Title: DAPK2 – Death-associated protein kinase 2, Homo sapiens [Q9UIK4]

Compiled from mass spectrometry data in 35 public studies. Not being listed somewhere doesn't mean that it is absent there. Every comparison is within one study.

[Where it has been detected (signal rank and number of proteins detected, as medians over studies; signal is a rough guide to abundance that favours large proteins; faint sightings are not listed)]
• neutrophils [rank 1500 of 3100 (4 studies, 1200 to 1800)]
• blood neutrophils [rank 1800 of 4100 (5 studies, 1800 to 2200)]
• jejunal enterocytes [rank 2300 of 6200 (1 study)]
• subcutaneous adipose tissue [rank 2400 of 3900 (1 study)]
• organotypic epidermis [rank 3400 of 6700 (1 study)]
• jejunal mucosa [rank 3500 of 6400 (1 study)]
• skin organoid epidermis [rank 3700 of 7100 (1 study)]
• sperm [rank 4000 of 6800 (2 studies, 2200 to 5800)]
• GP2d cells [rank 4000 of 6700 (1 study)]
• COR-L24 cells [rank 4700 of 8500 (1 study)]
• synovial fibroblasts [rank 4100 of 6000 (1 study)]
• TT cells [rank 5000 of 8100 (1 study)]
• glioblastoma cells [rank 4800 of 7200 (1 study)]

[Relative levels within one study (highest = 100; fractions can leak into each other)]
• HCC1187 cells 100, HCC70 cells 39, HCC1954 cells 28, LCC2 cells 24, down to SK-BR-3 cells 16
• HCC2157 cells 100, SUM185PE cells 55, HCC1599 cells 54, HCC1937 cells 48, down to BT-549 cells 35

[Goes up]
• EBV infection (4 days) vs uninfected [primary B cells isolated from human peripheral blood and cultured]: 1.9x (n=3)
• EBV infection (7 days) vs uninfected [primary B cells isolated from human peripheral blood and cultured]: 2.1x (n=3)
• EBV infection (14 days) vs uninfected [primary B cells isolated from human peripheral blood and cultured]: 2.6x (n=3)
• day 1 vs day 0 of neuronal differentiation [H9 human embryonic stem cells differentiating into induced neurons by NGN2 induction]: 2.4x (n=2)
• day 2 vs day 0 of neuronal differentiation [H9 human embryonic stem cells differentiating into induced neurons by NGN2 induction]: 3.2x (n=2)
• day 4 vs day 0 of neuronal differentiation [H9 human embryonic stem cells differentiating into induced neurons by NGN2 induction]: 4.2x (n=2)
• day 6 vs day 0 of neuronal differentiation [H9 human embryonic stem cells differentiating into induced neurons by NGN2 induction]: 4.7x (n=2); this study has 3 more such comparisons

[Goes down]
• 22Rv1 prostate cancer cells vs benign RWPE-1 cells, both in MEM [human 22Rv1 prostate cancer cells vs human RWPE-1 benign prostate epithelial cells]: quantified only in RWPE-1 MEM (n=3)
• interferon gamma (600 ng/ml, 48 h) vs DMSO vehicle control [colorectal cancer patient-derived organoid cells expanded in culture]: 2.1x (n=3)
• MG132 (from 2 h after infection) vs no MG132, in vaccinia virus infection at 12 h [human HFFF-TERT fibroblasts]: 1.4x (n=3)
• iPSC 201B7 vs parental dermal fibroblasts [human induced pluripotent stem cells 201B7 vs human dermal fibroblasts HDF1388 in culture]: quantified only in Fibroblasts (n=3)
• LNCaP prostate cancer cells vs benign RWPE-1 cells, both in MEM [human LNCaP prostate cancer cells vs human RWPE-1 benign prostate epithelial cells]: quantified only in RWPE-1 MEM (n=3)
• large cell neuroendocrine carcinoma vs adenocarcinoma [early-stage non-small cell lung cancer tumours]: 1.3x (n=10)
• stimulation (anti-CD3/CD28, IL-12, IL-18, 18 h) vs IL-2 only [IL-2 expanded human MAIT cells isolated from blood and cultured]: 4.1x (n=4)
• IFN-γ (48 h) vs no IFN-γ, both with negative control siRNA [human NCI-H1944 lung adenocarcinoma cells]: 1.4x (n=3)
• PC3 prostate cancer cells vs benign RWPE-1 cells, both in MEM [human PC3 prostate cancer cells vs human RWPE-1 benign prostate epithelial cells]: quantified only in RWPE-1 MEM (n=3)
• KSFM vs MEM culture medium in RWPE-1 cells [human RWPE-1 benign prostate epithelial cells]: 3.2x (n=3)
• TBXT-inhibiting DARPin D4 vs control DARPin E3_5, both with non-targeting sgRNA [human UM-Chor1 chordoma cells expressing Cas9]: 2.8x (n=3)
• TBXT-inhibiting DARPin D4 vs control DARPin E3_5, both with IGFBP3 knockout [human UM-Chor1 chordoma cells expressing Cas9]: 2x (n=3)

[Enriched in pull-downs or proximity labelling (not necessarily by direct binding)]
• anti-TBC1D4 pull-down (basal) vs control IgG [anti-TBC1D4 immunoprecipitates from human skeletal muscle]: quantified only in Basal (n=4)
• anti-TBC1D4 pull-down (insulin-stimulated) vs control IgG [anti-TBC1D4 immunoprecipitates from human skeletal muscle]: quantified only in Insulin (n=4)

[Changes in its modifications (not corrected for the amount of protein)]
• S299 phosphorylation (Q9UIK4): 10% serum (10 min) vs untreated [human HaCaT cells]: 3.8x higher (n=4)
• S299 phosphorylation (Q9UIK4): 10% serum (10 min) vs untreated [human ML-1 cells]: 2.6x higher (n=4)
• S299 phosphorylation (Q9UIK4): DYRK1A(WT)-SFB overexpression vs parental [human RPE-1 retinal pigment epithelial cells]: 1.5x lower (n=4)
• S299 phosphorylation (Q9UIK4): SCF (8 min) vs untreated [human skin-derived mast cells cultured from skin]: 1.9x higher (n=3)
• S299 phosphorylation (Q9UIK4): SCF (30 min) vs untreated [human skin-derived mast cells cultured from skin]: 2.2x higher (n=3)
• S299 phosphorylation (Q9UIK4): SCF (8 min) vs untreated [human skin-derived mast cells cultured from foreskin tissue]: 1.9x higher (n=3)
• S299 phosphorylation (Q9UIK4): SCF (30 min) vs untreated [human skin-derived mast cells cultured from foreskin tissue]: 2.2x higher (n=3)
• S318 phosphorylation (Q9UIK4): 10% serum (10 min) vs untreated [human HaCaT cells]: 7.2x lower (n=4)
• S349 phosphorylation (Q9UIK4): DYRK1A(WT)-SFB overexpression vs parental [human RPE-1 retinal pigment epithelial cells]: 1.5x lower (n=4)